## flhA Flagellar biosynthesis protein FlhA, Escherichia coli

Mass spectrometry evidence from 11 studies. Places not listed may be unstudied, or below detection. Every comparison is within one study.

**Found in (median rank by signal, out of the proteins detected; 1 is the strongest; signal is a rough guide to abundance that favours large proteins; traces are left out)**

• cultured cells	rank 1400 of 2400 (5 studies, 530 to 1700)

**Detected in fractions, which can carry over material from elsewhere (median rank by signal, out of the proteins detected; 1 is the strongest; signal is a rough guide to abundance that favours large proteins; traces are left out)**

• cultured cells, membrane vesicles, gradient fraction 4	rank 500 of 2000 (1 study)
• cultured cells, membrane vesicles, gradient fraction 5	rank 560 of 2000 (1 study)

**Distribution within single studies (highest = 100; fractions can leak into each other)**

• fractions of cultured cells: membrane vesicles, gradient fraction 4 100, membrane vesicles, gradient fraction 5 82, membrane vesicles, gradient fraction 3 80, membrane vesicles, gradient fraction 6 63, down to membrane vesicles, gradient fraction 8 33

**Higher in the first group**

• periplasmic hGH production (Hbp signal peptide) vs empty vector — Escherichia coli W3110 Δrha cells carrying a rhamnose-inducible expression vector, grown in LB — quantified only in Hbp-hGH (n=3)
• periplasmic hGH production (OmpA signal peptide) vs empty vector — Escherichia coli W3110 Δrha cells carrying a rhamnose-inducible expression vector, grown in LB — quantified only in OmpA-hGH (n=3)
• miaA deletion vs wild type — extraintestinal pathogenic Escherichia coli strain UTI89 grown in LB to mid-log phase — 1.6-fold (n=3)
• hfq deletion vs wild type — Escherichia coli K-12 MG1655 cells grown in Gutnick minimal medium and nitrogen-starved for 24 h — 4.6-fold (n=3)
• nitroxoline-resistant mutant M7 vs wild type — Escherichia coli ATCC 25922 grown to early stationary phase in Mueller-Hinton broth — quantified only in resistant mutant M7 (n=4)

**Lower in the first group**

• stationary phase (22 h) vs exponential phase (3 h) — Escherichia coli BLR(DE3) cells grown in Luria Bertani broth — 13-fold (n=5)
• tolC ybjP double deletion vs wild type, exponential phase — Escherichia coli BW25113 cells grown in Mueller Hinton broth, exponential phase — quantified only in WT exponential (n=3)
• tolC ybjP double deletion vs wild type, stationary phase — Escherichia coli BW25113 cells grown in Mueller Hinton broth, stationary phase — quantified only in WT stationary (n=3)